== Sus scrofa DAP3 (Death associated protein 3) [F1RLM2] ==

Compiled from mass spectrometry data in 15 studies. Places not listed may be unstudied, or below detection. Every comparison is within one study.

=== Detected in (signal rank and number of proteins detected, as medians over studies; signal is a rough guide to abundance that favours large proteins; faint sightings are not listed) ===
anterior pituitary cells  no. 740 of 6400 (1 study)
left ventricle  no. 940 of 5000 (1 study)
left atrium  no. 1000 of 5200 (1 study)
right ventricle  no. 1000 of 5000 (1 study)
right atrium  no. 1200 of 5200 (1 study)
pancreatic ductal organoids  no. 1800 of 8300 (1 study)
heart left ventricle  no. 1300 of 3500 (1 study)
ileum  no. 1300 of 3300 (1 study)
peripheral blood mononuclear cells  no. 1300 of 2800 (1 study)
stomach pylorus  no. 1300 of 3000 (1 study)
duodenum  no. 1500 of 3500 (1 study)
cecum  no. 1700 of 3500 (1 study)
heart  no. 1400 of 2400 (1 study)
proximal colon  no. 1800 of 3500 (1 study)
skeletal muscle  no. 1800 of 3000 (1 study)
distal colon  no. 2200 of 3200 (1 study)
kidney  no. 2200 of 3300 (1 study)
granulosa cells  no. 2600 of 4300 (1 study)
longissimus dorsi muscle  no. 2900 of 5100 (1 study)
liver  no. 3100 of 5600 (1 study)
pancreas  no. 3800 of 6500 (2 studies, 3400 to 4200)
lung  no. 4000 of 6100 (1 study)

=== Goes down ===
6 months vs 0 months old, small-body Lijiang pigs [longissimus dorsi muscle of small-body Lijiang pigs]: 2.2x (n=3)